# Ig alpha chain C region (P01878), Mus musculus

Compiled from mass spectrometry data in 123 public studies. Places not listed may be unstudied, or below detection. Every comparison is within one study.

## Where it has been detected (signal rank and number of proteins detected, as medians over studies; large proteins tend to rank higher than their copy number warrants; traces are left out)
cecal contents (microbial community with Mus musculus) — rank 28 of 1800 (1 study)
small intestine — rank 83 of 6900 (1 study)
feces — rank 38 of 990 (1 study)
tear fluid — rank 69 of 1300 (2 studies, 33 to 100)
ascites — rank 78 of 1500 (2 studies, 44 to 110)
urine — rank 66 of 420 (5 studies, 35 to 320)
intestinal dendritic cells — rank 120 of 580 (1 study)
blood plasma (Mus musculus with Candida albicans) — rank 110 of 450 (1 study)
blood serum — rank 96 of 350 (5 studies, 8 to 190)
blood plasma — rank 110 of 440 (12 studies, middle half 81 to 120)
jejunum — rank 360 of 4500 (2 studies, 14 to 700)
bronchoalveolar lavage fluid — rank 170 of 1100 (3 studies, 44 to 340)
oral lavage — rank 82 of 200 (1 study)
cecum — rank 380 of 4200 (1 study)
colon — rank 440 of 3200 (7 studies, 130 to 750)
colon epithelial cells — rank 730 of 5800 (4 studies, 390 to 1800)
cerebrospinal fluid — rank 270 of 630 (2 studies, 230 to 320)
Paneth cells — rank 760 of 4600 (1 study)
saliva — rank 650 of 2700 (1 study)
adult worm (Schistosoma mansoni with Mus musculus) — rank 490 of 1300 (1 study)
Paneth cells (Mus musculus with Salmonella enterica) — rank 980 of 4600 (1 study)
colon crypt stem cells — rank 580 of 1600 (1 study)
colon absorptive progenitor cells — rank 610 of 1600 (1 study)
epididymal white adipose tissue — rank 1000 of 4700 (2 studies, 740 to 1400)
prostate — rank 900 of 3100 (2 studies, 560 to 1200)
kidney cortex — rank 710 of 1700 (1 study)
subcutaneous white adipose tissue — rank 1700 of 6900 (2 studies, 1300 to 2100)
sublingual gland — rank 1300 of 3900 (1 study)
liver — rank 1500 of 4800 (35 studies, middle half 1200 to 2100)
colon (Mus musculus with Citrobacter rodentium) — rank 1600 of 4700 (1 study)
spleen — rank 1700 of 4500 (4 studies, 380 to 2500)
visceral adipose tissue — rank 2400 of 6300 (2 studies, 1500 to 3300)
brown adipose tissue — rank 2300 of 6000 (5 studies, 860 to 4000)
submandibular gland — rank 1900 of 3900 (1 study)
kidney — rank 2100 of 4600 (6 studies, 950 to 3400)
ovary — rank 2500 of 5900 (1 study)
intestine — rank 3000 of 8000 (1 study)
neuroblastoma tumor — rank 3100 of 8200 (2 studies, 1700 to 4400)
heart left ventricle — rank 2200 of 4200 (1 study)
gastric epithelial cells — rank 2300 of 4400 (1 study)
lung tumor — rank 2300 of 4400 (1 study)
tendon — rank 2100 of 3600 (1 study)
subcutaneous adipose tissue — rank 2800 of 6200 (2 studies, 1300 to 4200)
kidney glomerulus — rank 3600 of 8800 (1 study)
cortex — rank 2800 of 4200 (1 study)
intestinal epithelial cells — rank 3800 of 7300 (1 study)
lung — rank 3400 of 6000 (4 studies, 1900 to 4400)
colon epithelium (Mus musculus with Citrobacter rodentium) — rank 3600 of 6300 (1 study)
brain — rank 4200 of 6800 (2 studies)

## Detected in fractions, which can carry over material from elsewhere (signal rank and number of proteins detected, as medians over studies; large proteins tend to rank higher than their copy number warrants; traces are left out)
blood serum, glycoprotein enrichment — rank 54 of 600 (1 study)
blood plasma, extracellular vesicles — rank 89 of 670 (1 study)
liver, cytoplasm — rank 1100 of 6600 (1 study)

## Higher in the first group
5 days after Trypanosoma brucei brucei infection vs before infection, in haptoglobin-knockout mice [blood plasma of haptoglobin-knockout mice]: 1.6x (n=4)
malaria-associated ARDS at 7 days post-infection vs uninfected control [serum of adult male DBA/2 mice]: 3.8x (n=4)
malaria-associated ARDS at 9 days post-infection vs uninfected control [serum of adult male DBA/2 mice]: 2.8x (n=4)
malaria-associated ARDS at 7 days post-infection vs uninfected control [TCA/acetone-precipitated serum of adult male DBA/2 mice]: 2.8x (n=4)
malaria-associated ARDS at 9 days post-infection vs uninfected control [TCA/acetone-precipitated serum of adult male DBA/2 mice]: 1.5x (n=4)
high-fat diet alternating with ketogenic diet vs high-fat diet alone [liver of adult male C57BL/6J mice]: 3.7x (n=2)
liver-specific Lonp1 knockout vs wild type [liver of mice]: 2.9x (n=3)
with gut microbiota vs germ-free, both fed borage oil diet [liver of mice]: 3.8x (n=5)
with gut microbiota vs germ-free, both fed echium oil diet [liver of mice]: 2.4x (n=5)
imiquimod with vehicle gel vs vehicle gel only [back skin of adult mice]: 2.3x (n=6)
aged vs young, in males [tear fluid of C57BL/6 mice]: 6.1x (n=11)
Mov10l1 conditional knockout vs littermate control [testes of adult mice]: 2.4x (n=5)

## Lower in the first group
3 Gy X-ray vs 0 Gy, 1 day after irradiation [serum of mice]: 1.6x (n=4)
wild-type C. rodentium-attached cells (6 dpi) vs uninfected [EpCAM+ colonic epithelial cells sorted from distal colon of C57BL/6 mice]: 2.2x (n=3)
CRM12 C. rodentium-attached cells (6 dpi) vs uninfected [EpCAM+ colonic epithelial cells sorted from distal colon of C57BL/6 mice]: 2x (n=3)
8 weeks high-fat diet vs 8 weeks regular chow [epididymal visceral white adipose tissue of mice]: 3.6x (n=5)
4 weeks high-fat diet then 4 weeks chow vs 8 weeks regular chow [epididymal visceral white adipose tissue of mice]: 2.4x (n=5)
DEN-induced tumor vs nontumor tissue of DEN-treated mice [mitochondria isolated from liver of adult C3H/HeJ mice]: 2.1x (n=9)
SEKI melanoma xenograft cachexia vs tumour-free controls, females [liver of BALB/c nude mice]: 1.3x (n=2)
CCl4 vs olive oil control [liver of male C57BL/6 mice]: 1.4x (n=3)
high-fat diet vs normal chow diet [liver of adult male C57BL/6J mice]: 7.5x (n=2)
high-fat diet vs normal chow diet [liver of mice]: 2.5x (n=8)
24 h 2D culture of primary hepatocytes vs whole liver [primary hepatocytes isolated from liver of adult male C57BL/6NTac mice and 2D-cultured vs liver of adult male C57BL/6NTac mice]: 7x (n=8)
female vs male, in young mice [tear fluid of C57BL/6 mice]: 6.7x (n=9)
female vs male, in aged mice [tear fluid of C57BL/6 mice]: 2.4x (n=9)

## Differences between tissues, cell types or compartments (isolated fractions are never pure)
epithelial cell-enriched fraction vs whole jejunum tissue [Mus musculus]: 2x lower (n=9)
tendon vs muscle-tendon junction [soleus muscle of mice, dissected into parts]: 3.3x higher (n=4)